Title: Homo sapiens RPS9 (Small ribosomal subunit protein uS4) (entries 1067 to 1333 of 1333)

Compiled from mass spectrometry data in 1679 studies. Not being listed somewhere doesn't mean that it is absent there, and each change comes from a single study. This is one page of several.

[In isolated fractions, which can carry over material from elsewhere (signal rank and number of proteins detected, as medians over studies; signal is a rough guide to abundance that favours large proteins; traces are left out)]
- cancer-associated fibroblasts, culture medium  no. 350 of 4100 (1 study)
- 786-O cells, extracellular vesicles  no. 140 of 690 (1 study)
- lung adenocarcinoma cell lines, membranes  no. 260 of 2200 (1 study)
- adipocytes, extracellular vesicles  no. 170 of 920 (1 study)
- CD4+ T cells, cell surface  no. 120 of 420 (1 study)
- pancreatic stellate cells, culture medium  no. 260 of 2100 (1 study)
- lung, soluble fraction  no. 280 of 2300 (1 study)
- MCF7 cells, nucleus  no. 180 of 980 (1 study)
- brain microvascular endothelial cells, extracellular vesicles  no. 230 of 1500 (3 studies, 95 to 240)
- lung cancer cell lines, culture medium  no. 380 of 4100 (1 study)
- KU812 cells, RNA-binding proteome  no. 220 of 1400 (1 study)
- virions (Human betaherpesvirus 5 with Homo sapiens)  no. 280 of 2300 (2 studies, 210 to 360)
- activated naive B cells, organelles  no. 130 of 470 (1 study)
- PNT2 cells, membranes  no. 330 of 3000 (1 study)
- fibroblasts, nucleus (Homo sapiens with Murine respirovirus)  no. 500 of 6600 (1 study)
- DOK cells, migrasomes  no. 290 of 2300 (1 study)
- HEK293 cells, chromatin  no. 410 of 4500 (1 study)
- HL-60 cells, SMA-resistant membranes  no. 230 of 1400 (1 study)
- HepaRG cells, culture medium  no. 160 of 640 (1 study)
- HCT116 cells, cytoplasm  no. 340 of 3000 (2 studies, 190 to 480)
- fibroblasts, nucleus  no. 510 of 6600 (1 study)
- T24 cells, extracellular matrix  no. 190 of 880 (1 study)
- lung, extracellular vesicles  no. 280 of 1800 (1 study)
- fetal cortex cerebroids, insoluble extracellular matrix fraction  no. 330 of 2500 (1 study)
- monocyte-derived macrophages, cell surface  no. 200 of 890 (1 study)
- Jurkat cells, nucleus  no. 290 of 1900 (1 study)
- keratinocytes, culture medium  no. 230 of 1200 (1 study)
- iPSC-derived astrocytes, extracellular vesicles  no. 400 of 3600 (1 study)
- MCF7 cells, membrane and organelle fraction  no. 290 of 1800 (1 study)
- skin, amyloid fibril extract  no. 290 of 1900 (1 study)
- NGP cells, plasma membrane  no. 500 of 5500 (1 study)
- THP-1 macrophages, culture medium  no. 180 of 700 (2 studies, 95 to 270)
- MCF10A cells, extracellular vesicles  no. 310 of 2100 (1 study)
- regulatory T cells, extracellular vesicles  no. 200 of 840 (1 study)
- LoVo cells, extracellular vesicles  no. 310 of 2000 (1 study)
- IMR-5 cells, plasma membrane  no. 460 of 4500 (1 study)
- gastric mucus, mucus  no. 220 of 970 (1 study)
- omentum, extracellular matrix  no. 190 of 730 (1 study)
- amniotic fluid, extracellular vesicles  no. 450 of 4100 (2 studies, 400 to 500)
- LNCaP cells, extracellular vesicles  no. 440 of 3800 (1 study)
- fetal cortex cerebroids, cellular CHAPS-soluble fraction  no. 370 of 2700 (1 study)
- SHEP21N cells, membranes  no. 410 of 3200 (1 study)
- Kelly cells, plasma membrane  no. 420 of 3400 (1 study)
- MRC-5 cells, extracellular vesicles  no. 210 of 830 (1 study)
- breast adipose tissue, extracellular vesicles  no. 360 of 2300 (1 study)
- BJ fibroblasts, protein aggregates  no. 290 of 1500 (1 study)
- MDA-MB-231 cells, culture medium  no. 410 of 3000 (1 study)
- HEK293T cells, culture medium  no. 300 of 1600 (1 study)
- Jurkat cells, SMA-resistant membranes  no. 290 of 1500 (1 study)
- HEK293T cells, FUS droplets  no. 370 of 2400 (1 study)
- HCT116 cells, extracellular vesicles  no. 330 of 1800 (1 study)
- angular gyrus, Sarkosyl-soluble fraction  no. 490 of 4000 (1 study)
- placental mesenchymal stromal cells, extracellular vesicles  no. 230 of 880 (1 study)
- ascites, extracellular vesicles  no. 390 of 2400 (2 studies, 170 to 600)
- RPE1 cells, DNA-protein cross-links  no. 380 of 2200 (1 study)
- HEK293 cells, mitochondria  no. 470 of 3400 (5 studies, 150 to 920)
- iPSC-derived cortical neurons, insoluble fraction  no. 470 of 3200 (1 study)
- K562 cells, mitochondria soluble fraction  no. 390 of 2200 (1 study)
- spinal cord, synaptoneurosomes  no. 630 of 5500 (1 study)
- kidney tubulointerstitium, extracellular matrix-enriched fraction  no. 330 of 1500 (1 study)
- ARPE-19 cells, late endosomes  no. 440 of 2400 (1 study)
- placenta, extracellular matrix  no. 300 of 1100 (1 study)
- bronchoalveolar lavage fluid, depleted of abundant proteins  no. 370 of 1700 (1 study)
- ARPE-19 cells, early endosomes  no. 460 of 2600 (1 study)
- Caco-2 cells, membranes  no. 480 of 2600 (1 study)
- Caco-2 cells, culture medium  no. 420 of 2000 (1 study)
- keratinocytes, integrin adhesion complexes  no. 360 of 1500 (1 study)
- MDA-MB-231 cells, membranes  no. 620 of 4300 (1 study)
- glomerulus, extracellular matrix-enriched fraction  no. 310 of 1100 (1 study)
- ASC52telo cells, extracellular vesicles  no. 580 of 3700 (1 study)
- HEK293 cells, culture medium  no. 480 of 2500 (1 study)
- REH cells, nucleus  no. 360 of 1400 (1 study)
- retina, extracellular vesicles  no. 350 of 1300 (1 study)
- PANC-1 cells, extracellular vesicles  no. 500 of 2500 (1 study)
- K562 cells, mitochondria insoluble fraction  no. 520 of 2700 (1 study)
- K562 cells, NP-40-soluble fraction  no. 740 of 5400 (1 study)
- HF-TERT fibroblasts, cell surface (Homo sapiens with human cytomegalovirus)  no. 420 of 1700 (1 study)
- HEK293T cells, mitochondria  no. 540 of 2800 (3 studies, 490 to 600)
- Huh7 cells, culture medium  no. 400 of 1400 (1 study)
- brain white matter, myelin  no. 710 of 4600 (1 study)
- 3D bone model, culture medium  no. 510 of 2300 (1 study)
- COLO 205 cells, extracellular vesicles  no. 490 of 2100 (1 study)
- SH-SY5Y cells, mitochondria  no. 600 of 3000 (1 study)
- dermal fibroblasts, extracellular matrix  no. 420 of 1400 (1 study)
- angular gyrus, sarkosyl-insoluble fraction  no. 970 of 7500 (1 study)
- SW480 cells, culture medium  no. 680 of 3700 (2 studies, 530 to 830)
- MDA-MB-231 cells, sheddome supernatant  no. 520 of 2100 (1 study)
- HEK293T cells, lysosomes  no. 600 of 2700 (1 study)
- SUIT-2 cells, culture medium  no. 500 of 1900 (1 study)
- HL-60 cells, nucleus  no. 490 of 1900 (1 study)
- pancreatic stellate cells, cell surface  no. 480 of 1800 (1 study)
- induced pluripotent stem cells, culture medium  no. 460 of 1600 (1 study)
- HCT116 cells, culture medium  no. 570 of 2400 (1 study)
- Huh7 cells, nucleus  no. 760 of 4200 (1 study)
- Expi293F cells, extracellular vesicles  no. 620 of 2900 (1 study)
- neuroblastoma xenograft, plasma membrane  no. 800 of 4300 (1 study)
- retinal pigment epithelium, mitochondria-enriched fraction  no. 790 of 4100 (1 study)
- mesenchymal stromal cells, extracellular vesicles  no. 580 of 2200 (1 study)
- PC-3 cells, membranes  no. 840 of 4600 (1 study)
- RPE1 cells, chromatin  no. 850 of 4600 (1 study)
- fibroblasts, cytosol  no. 990 of 6100 (1 study)
- adipocytes, mitochondria  no. 570 of 2000 (1 study)
- cerebral cortex, synaptoneurosomes  no. 940 of 5400 (1 study)
- HCT116 cells, mitochondria  no. 680 of 2700 (1 study)
- NB-EBC1 cells, plasma membrane  no. 930 of 5000 (1 study)
- N/TERT keratinocytes, cell surface  no. 700 of 2800 (1 study)
- HAP1 cells, nucleus  no. 650 of 2400 (1 study)
- colorectal cancer organoids, culture medium  no. 810 of 3700 (1 study)
- fibroblasts, cytosol (Homo sapiens with Murine respirovirus)  no. 1000 of 5900 (1 study)
- naive pluripotent stem cells, chromatin  no. 1100 of 5600 (1 study)
- plasma cells, cell surface  no. 1000 of 3500 (1 study)
- retina, RIPA buffer extract  no. 1200 of 4600 (1 study)
- HBEC34-KT cells, culture medium  no. 1300 of 5000 (1 study)
- retina, lysis buffer extract  no. 1300 of 4400 (1 study)

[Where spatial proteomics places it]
- ribosome  Flp-In 293 cells, U2OS cells, SGBS adipocytes, THP-1 cells, iNeurons

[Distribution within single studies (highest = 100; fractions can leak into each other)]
- thyroid cancer cells 100, pleura cancer cell lines 89, kidney cancer cell lines 75, stomach cancer cell lines 73, down to endometrium cancer cell lines 34
- induced pluripotent stem cells 100, neural progenitor cells 43, cortical neurons 41
- SEM cells cell surface 100, TOM-1 cells cell surface 86, BEL-1 cells cell surface 83, SUP-B15 cells cell surface 70, down to RS4;11 cells cell surface 48
- epidermis 100, stratum corneum 54, dermis 26, subcutis 26
- SD-1 cells 100, MOLM-13 cells 76, HEL92.1.7 cells 76, EOL-1 cells 74, down to ML-2 cells 48
- fractions of trophectoderm stem cells: nanovesicles 100, whole 69, extracellular vesicles 39
- pancreatic stellate cells 100, PANC-1 cells 55, PANC-1 and stellate cell co-culture 50
- bone marrow reticulocytes 100
- fractions of HEK293T cells: microsomes 100, whole 24, REEP5-positive ER membrane vesicles 14
- fractions of HEK293T cells: microsomes 100, whole 18, SEC61b-positive ER membrane vesicles 17
- fractions of MDA-MB-231 cells: blebbisomes 100, small extracellular vesicles 71, motile vesicles 54, large extracellular vesicles 41

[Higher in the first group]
- PeS-9 (4 µM, 48 h) vs DMSO vehicle, in human 22Rv1 prostate cancer cells: 2.7× (n=3)
- EBV infection (2 days) vs uninfected, in primary B cells isolated from human peripheral blood and cultured: 1.3× (n=3)
- EBV infection (4 days) vs uninfected, in primary B cells isolated from human peripheral blood and cultured: 1.5× (n=3)
- EBV infection (7 days) vs uninfected, in primary B cells isolated from human peripheral blood and cultured: 1.4× (n=3)
- 7 days storage vs immediate processing, citrate tube, in large extracellular vesicles isolated from blood plasma of healthy adults: 33× (n=3)
- RS-35d (20 µM, 24 h) vs DMSO vehicle, in human BxPC-3 pancreatic ductal adenocarcinoma cells: 1.5× (n=3)
- SARS-CoV-2 infection (24 h) vs mock, in human Calu-3 cells: 1.3× (n=3)
- 96 h after BCR stimulation vs before stimulation, in primary chronic lymphocytic leukemia B cells from peripheral blood of patients, cultured ex vivo: quantified only in 96 h (n=6)
- influenza A virus infection vs mock, in human cultured cells: 1.5× (n=3)
- MG132 vs DMSO in cysteine-free medium, in human HEK293T cells: 2× (n=4)
- HNF4A DNA-binding domain deletion vs wild type, at day 16, in immature hepatocytes (day 16 of differentiation) derived from human embryonic stem cells: 1.7× (n=4)
- aneurysm tissue without thrombus vs control aorta, in infrarenal abdominal aorta tissue from human adults: 2.6× (n=5)
- JC polyomavirus infection (day 14) vs mock infection, in small extracellular vesicles from the supernatant of human iPSC-derived astrocytes: 2.2× (n=4)
- JC polyomavirus infection (day 21) vs mock infection, in small extracellular vesicles from the supernatant of human iPSC-derived astrocytes: 2.5× (n=4)
- JC polyomavirus infection (day 28) vs mock infection, in small extracellular vesicles from the supernatant of human iPSC-derived astrocytes: 2.3× (n=4)
- chronic BRAF-inhibitor resistant vs parental, both DMSO-treated, in human K029A melanoma cells: 1.3× (n=3)
- diabetic kidney disease vs non-diseased kidney, in formalin-fixed paraffin-embedded kidney explant tissue from humans: 1.6× (n=5)
- severe alcohol-related hepatitis vs healthy liver, in RIPA-insoluble protein fraction of human liver tissue: 3.5× (n=11)
- WEHI-092 (6 h) vs DMSO, in human MDA-MB-231 breast cancer cells: 1.9× (n=5)
- formalin-fixed paraffin-embedded vs fresh frozen preservation, in WHO grade I meningioma tumour tissue from patients: 3× (n=8)
- 48 h after enzymatic dissociation vs undissociated monolayer, in human induced pluripotent stem cell-derived retinal pigment epithelium monolayers: 1.3× (n=3)
- HFrEF with right ventricular dysfunction vs non-failing donor hearts, in right ventricular myocardium of human hearts: 1.9× (n=10)
- 7 days after wounding vs 1 day after wounding, in full-thickness skin biopsies from leg wounds of healthy older adults: 1.6× (n=14)

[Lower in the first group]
- dBET6-resistant vs parental, in human A1847 ovarian cancer cells: 1.7× (n=4)
- term vs second trimester gestation, in extracellular vesicles isolated from human amniotic fluid: 2.2× (n=6)
- HIV-1 and SARS-CoV-2 co-infection vs mock, in primary human brain astrocytes cultured from healthy cortical tissue: 1.3× (n=3)
- 24 h after induction vs uninduced, both DMSO vehicle, in chromatin fraction of human BLaER1 cells: 1.5× (n=3)
- prototypic OROV BeAn infection vs mock, in brain organoids derived from human induced pluripotent stem cells: 1.9× (n=3)
- novel reassortant OROV infection vs mock, in brain organoids derived from human induced pluripotent stem cells: 1.6× (n=3)
- TWS119 (7 µmol/L) vs DMSO, in chronically stimulated human primary CD8+ T cells expanded in culture: 3.2× (n=3)
- day 43 vs day 0 of differentiation, in human cerebral organoids derived from stem cells: 1.6× (n=4)
- day 70 vs day 0 of differentiation, in human cerebral organoids derived from stem cells: 1.6× (n=4)
- day 120 vs day 0 of differentiation, in human cerebral organoids derived from stem cells: 1.6× (n=4)
- FBL knockdown vs scrambled control, 96 h, in cultured human cells: 1.5× (n=3)
- STM METTL3 inhibitor vs DMSO, in cultured human cells: 1.5× (n=4)
- 60 days of differentiation vs undifferentiated stem cells, in human neocortex-derived neuroepithelial stem cell cultures: 1.6× (n=3)
- 90 days of differentiation vs undifferentiated stem cells, in human neocortex-derived neuroepithelial stem cell cultures: 2× (n=3)
- 120 days of differentiation vs undifferentiated stem cells, in human neocortex-derived neuroepithelial stem cell cultures: 1.8× (n=2)
- embryoid bodies vs iPSCs, in embryoid bodies differentiated from human hi12 iPSCs vs human hi12 induced pluripotent stem cells: 1.5× (n=3)
- embryoid body differentiation vs undifferentiated stem cells, in embryoid bodies differentiated from human H9 embryonic stem cells vs human H9 embryonic stem cells: 1.4× (n=3)
- embryoid body differentiation vs undifferentiated stem cells, in embryoid bodies differentiated from human HS980 embryonic stem cells vs human HS980 embryonic stem cells: 1.4× (n=3)
- neoplastic parenchyma vs histologically healthy acinar parenchyma, in microdissected parenchymal regions of pancreas from pancreatic ductal adenocarcinoma patients: 2.7× (n=9)
- UVA irradiation (24 h) vs unirradiated, in human HaCaT keratinocyte cell line: 1.6× (n=5)
- heat shock vs control, in crude chromatin fraction of human HEK293 cells: 1.7× (n=3)
- chronic heat stress 39 °C for 4 days vs 37 °C, Hsp90α knockout, in human HEK293T cells: 1.5× (n=3)
- day 11 vs day 7 of culture, in human hematopoietic stem cells cultured ex vivo: 1.5× (n=4)
- ATRA (10 µM, 72 h) vs no ATRA, wild type, in human HL-60 cells: 1.5× (n=2)
- LYN knockout vs wild type, in secreted proteins in serum-free conditioned medium of human HS-5 bone marrow stromal cells: quantified only in LYN WT (n=3)
- poliovirus (3 h) vs mock, in polysomes isolated from human Huh7 cells: 3.5× (n=3)
- poliovirus (4 h) vs mock, in polysomes isolated from human Huh7 cells: 2.5× (n=3)
- day 7 vs day 0 of differentiation, in human imBMEP-A immortalized bone marrow erythroid progenitor cells: 2× (n=8)
- induced hepatocytes vs iPSCs, both control, in induced hepatocytes differentiated from human iPSCs in culture vs human induced pluripotent stem cells: 2.3× (n=5)
- differentiation time point 10 vs time point 1, in human iPSC-derived NGN2-induced glutamatergic neurons: 3.1× (n=2)
- day 2 vs day 0 of neuronal differentiation, in H9 human embryonic stem cells differentiating into induced neurons by NGN2 induction: 1.5× (n=2)
- day 4 vs day 0 of neuronal differentiation, in H9 human embryonic stem cells differentiating into induced neurons by NGN2 induction: 1.8× (n=2)
- day 6 vs day 0 of neuronal differentiation, in H9 human embryonic stem cells differentiating into induced neurons by NGN2 induction: 2× (n=2)
- day 8 vs day 0 of neuronal differentiation, in H9 human embryonic stem cells differentiating into induced neurons by NGN2 induction: 2× (n=2); this study has 2 more such comparisons
- 9 days of differentiation vs undifferentiated iPSCs, in human iPSC-derived NGN2-induced glial-free excitatory neurons (igNeurons) differentiated from iPSCs: 3.2× (n=3)
- day 40 neurons vs undifferentiated iPSCs, in human iPSC-derived NGN2-induced glial-free excitatory neurons (igNeurons) differentiated from iPSCs: 4.8× (n=3)
- day 7 of neuronal induction vs undifferentiated iPSCs, in human iPSC-derived cells carrying doxycycline-inducible NGN2, cultured feeder-free: 1.9× (n=3)
- day 14 of neuronal induction vs undifferentiated iPSCs, in human iPSC-derived cells carrying doxycycline-inducible NGN2, cultured feeder-free: 1.8× (n=3)
- day 17 of differentiation vs day 0, in human induced pluripotent stem cells differentiated into keratinocytes in culture: 1.8× (n=5)
- day 3 of neuronal differentiation vs undifferentiated iPSCs, in human KOLF2.1J iPSCs differentiated into neurons in culture: 2.4× (n=5)
- day 7 of neuronal differentiation vs undifferentiated iPSCs, in human KOLF2.1J iPSCs differentiated into neurons in culture: 1.9× (n=5)
- day 10 of neuronal differentiation vs undifferentiated iPSCs, in human KOLF2.1J iPSCs differentiated into neurons in culture: 2× (n=5)
- day 14 of neuronal differentiation vs undifferentiated iPSCs, in human KOLF2.1J iPSCs differentiated into neurons in culture: 1.9× (n=5); this study has 2 more such comparisons
- day 5 vs day 0 of doxycycline-induced NGN3 differentiation, in human NGN3-inducible iPSC-derived neurons (NGN3m line) differentiated in culture: 1.8× (n=3)
- day 7 of differentiation vs day 0 iPSCs, in human Ff-I01 iPSCs differentiated into hepatocyte-like cells in 2D culture: 2.5× (n=3)
- day 9 of differentiation vs day 0 iPSCs, in human Ff-I01 iPSCs differentiated into hepatocyte-like cells in 2D culture: 1.7× (n=3)
- day 11 of differentiation vs day 0 iPSCs, in human Ff-I01 iPSCs differentiated into hepatocyte-like cells in 2D culture: 1.4× (n=3)
- day 13 of differentiation vs day 0 iPSCs, in human Ff-I01 iPSCs differentiated into hepatocyte-like cells in 2D culture: 2× (n=3)
- day 17 of differentiation vs day 0 iPSCs, in human Ff-I01 iPSCs differentiated into hepatocyte-like cells in 2D culture: 2.4× (n=2)
- differentiation day 1 (24 h) vs proliferating myoblasts (day -1), in immortalized human KM155C25 skeletal muscle satellite cells: 1.4× (n=3)
- differentiation day 2 (48 h) vs proliferating myoblasts (day -1), in immortalized human KM155C25 skeletal muscle satellite cells: 1.4× (n=3)
- differentiation day 3 (72 h) vs proliferating myoblasts (day -1), in immortalized human KM155C25 skeletal muscle satellite cells: 1.9× (n=3)
- differentiation day 4 (96 h) vs proliferating myoblasts (day -1), in immortalized human KM155C25 skeletal muscle satellite cells: 2.1× (n=3)
- day 15 of differentiation vs day 0, wild type, in human LUHMES cells differentiated towards neurons in culture: 2.3× (n=3)
- palbociclib (7 days) vs DMSO, in serum-containing medium, in human MDA-MB-231 breast cancer cells: 1.7× (n=2)
- palbociclib (7 days) vs DMSO, in serum-free culture medium of human MDA-MB-231 breast cancer cells: 1.3× (n=3)
- 100 nM crenolanib vs DMSO control, in extracellular vesicles secreted by human MOLM-14 acute myeloid leukemia cells: 3× (n=3)
- 10 nM crenolanib plus 50 nM HPI-1 vs DMSO control, in extracellular vesicles secreted by human MOLM-14 acute myeloid leukemia cells: 3× (n=3)
- differentiation time point 10 vs time point 1, in human iPSC-derived patterned motor neurons: 3.6× (n=2)
- neural progenitor cells vs pluripotent stem cells, in neural progenitor cells differentiated from human induced pluripotent stem cells vs human induced pluripotent stem cells: 2.3× (n=6)
- day 21 neural stem cells vs day 0 iPSCs, in 3D neural stem cell spheroids derived from human SBAD2 iPSCs by neural induction vs human SBAD2 induced pluripotent stem cells: 2.8× (n=5)
- acinar cell carcinoma vs normal, in formalin-fixed paraffin-embedded pancreas tissue from people: 1.7× (n=9)
- pancreatoblastoma vs normal, in formalin-fixed paraffin-embedded pancreas tissue from people: 1.6× (n=9)
- pancreatic ductal adenocarcinoma vs normal, in formalin-fixed paraffin-embedded pancreas tissue from people: 2.9× (n=9)
- 5 uM brequinar (24 h) vs DMSO, in human PaTu-8902 pancreatic cancer cells: 1.3× (n=3)
- 500 nM brequinar (7 days) vs DMSO, in human PaTu-8902 pancreatic cancer cells: 1.7× (n=3)
- 5 uM brequinar (7 days) vs DMSO, in human PaTu-8902 pancreatic cancer cells: 2.4× (n=3)
- 5 uM brequinar (24 h) vs DMSO, in human PaTu-8988T pancreatic cancer cells: 1.4× (n=3)
- day 8 vs day 0 of neuronal induction, 2D culture, in human ReNcell neural stem cells differentiated into neurons: 1.3× (n=2)
- differentiated vs undifferentiated, wild type, in human SH-SY5Y neuroblastoma cells: 1.9× (n=3)
- retinoic acid in 10% FBS for 6 days vs undifferentiated, in human SH-SY5Y neuroblastoma cells: 1.7× (n=3)
- retinoic acid then retinoic acid plus TPA in 10% FBS for 6 days vs undifferentiated, in human SH-SY5Y neuroblastoma cells: 1.9× (n=3)
- retinoic acid in 3% FBS for 6 days vs undifferentiated, in human SH-SY5Y neuroblastoma cells: 1.5× (n=3)
- retinoic acid then retinoic acid plus TPA in 3% FBS for 6 days vs undifferentiated, in human SH-SY5Y neuroblastoma cells: 1.5× (n=3)
- 500 nM decitabine vs untreated, in human SKOV3-IP1 ovarian cancer cells: 1.8× (n=3)
- MZ1-resistant vs parental, in human SUM159 breast cancer cells: 1.8× (n=4)
- postoperative leakage vs no leakage, day 3 after surgery, in postoperative abdominal drain fluid from patients after pancreatic surgery: 1.5× (n=14)
- oxaliplatin vs untreated, both with OGT knockdown, in human SW620 colorectal cancer cells: 3.9× (n=3)
- DON vs untreated, in human U1 promonocytic cells latently infected with HIV-1: 1.3× (n=3)
- DON plus prostratin vs untreated, in human U1 promonocytic cells latently infected with HIV-1: 1.3× (n=3)
- DON vs untreated, in human U937 promonocytic cells: 1.6× (n=3)
- DON plus prostratin vs untreated, in human U937 promonocytic cells: 1.6× (n=3)
- reconditioning with whole blood vs decellularized, in tissue-engineered human veins: 1.7× (n=15)

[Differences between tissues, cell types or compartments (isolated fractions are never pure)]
- adipocyte-fraction EVs vs stromal vascular fraction EVs, in Homo sapiens extracellular vesicles: 3.9× higher (n=11)
- density fraction 8 vs fraction 1, in extracellular vesicles isolated by density gradient from postmortem brain tissue of individuals with Alzheimer's disease: 2.3× higher (n=5)
- P1 subpopulation vs unfractionated bulk sEVs, in Homo sapiens cardiac progenitor cells extracellular vesicles: 2.6× lower (n=4)
- nucleus vs cytosol, resting cells, in Homo sapiens CD4+ T cells: 4× lower (n=3)
- membrane/organelle fraction vs cytosol, resting cells, in Homo sapiens CD4+ T cells: 3.3× lower (n=3)
- nucleus vs cytoplasm in mock-infected cells, in Homo sapiens cultured cells: 2× higher (n=4)
- supermeres vs extracellular vesicle pellet, 2D culture, in conditioned medium of human DiFi colorectal cancer cells: 7.8× lower (n=3)
- supermeres vs extracellular vesicle pellet, 3D culture, in conditioned medium of human DiFi colorectal cancer cells: quantified only in EV pellet 3D (n=3)
- nuclear fraction vs cytoplasmic fraction, in Homo sapiens HEK293F cells: 1.7× lower (n=4)
- microsomes vs cell lysate, in human HEK293T cells expressing cleavable epitope-tagged REEP5: 4× higher (n=3)
- microsomes vs cell lysate, in human HEK293T cells expressing cleavable epitope-tagged SEC61b: 5.4× higher (n=3)
- HT-29 cells vs iPSCs, in Homo sapiens: 1.4× lower (n=3)
- 30,000 g pellet vs 10,000 g pellet, in extracellular vesicles from conditioned medium of human Jurkat cells: 1.5× lower (n=3)
- low-density vs normal-density neutrophils, both from G-CSF-treated donors, in Homo sapiens: 2.5× higher (n=6)
- low-density vs normal-density neutrophils, both after surgery, in Homo sapiens: 4× higher (n=4)
- extracellular vesicle fraction vs soluble factor fraction, in serum-free conditioned medium of human MRC5 lung fibroblasts: 3.5× higher (n=5)
- nucleus vs whole cell input, in human neural stem cells: 1.8× lower (n=4)
- nucleus vs cytosol, in human neural stem cells: 1.9× lower (n=4)
- hSYN1::dTomato+ neurons vs SOX2::EGFP+ progenitors at day 40, in Homo sapiens: 1.4× lower (n=3)
- islets vs exocrine tissue, non-pregnant, in Homo sapiens: 2.3× lower (n=6)
- PC3 vs 22RV1 cells, both vehicle controls in full medium, in Homo sapiens: 3.2× higher (n=2)
- large EVs vs small EVs, both from non-demented controls, in Homo sapiens prefrontal cortex: 3.3× lower (n=3, technical repeats)
- spinal cord vs cerebral cortex, in formalin-fixed paraffin-embedded mid-gestation human fetal brain tissue (14-16 gestational weeks): 2.4× lower (n=6)
- small extracellular vesicles vs cell lysate, in human SW480 colorectal cancer cells: 2.8× lower (n=3)
- large extracellular vesicles vs cell lysate, in human SW480 colorectal cancer cells: 2.6× lower (n=3)
- small extracellular vesicles vs cell lysate, in human SW620 colorectal cancer cells: 12× lower (n=3)
- large extracellular vesicles vs cell lysate, in human SW620 colorectal cancer cells: 4.7× lower (n=3)
- fibroblast-like synoviocytes vs mesenchymal stromal cells, in Homo sapiens: 1.6× lower (n=5)
- extracellular vesicles vs whole cell lysate, in Homo sapiens trophectoderm stem cells: 1.6× lower (n=6)

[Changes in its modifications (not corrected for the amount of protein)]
- K121 ubiquitination (diGly remnant on lysine) (A0A024R4M0): CCNF knockout vs wild type, in human SH-SY5Y cells: 1.9× lower (n=4)
- S163 phosphorylation (P46781): 10% serum (10 min) vs untreated, in human HepG2 cells: 12× higher (n=4)
- S163 phosphorylation (P46781): LB-100 (4 µM, 12 h) vs untreated, in human SW-480 colorectal adenocarcinoma cells: 4.7× higher (n=4)
- Y35 tyrosine phosphorylation (P46781): CSK inhibitor (15 min) vs DMSO, in human HBL1 B-cell lymphoma cells: 1.9× lower (n=3)
- Y35 tyrosine phosphorylation (P46781): CSK inhibitor (120 min) vs DMSO, in human HBL1 B-cell lymphoma cells: 2.3× higher (n=3)
- Y96 phosphorylation (A0A024R4M0): pancreatic tumor vs non-tumor tissue, in human pancreatic tissue: 4.3× lower (n=15)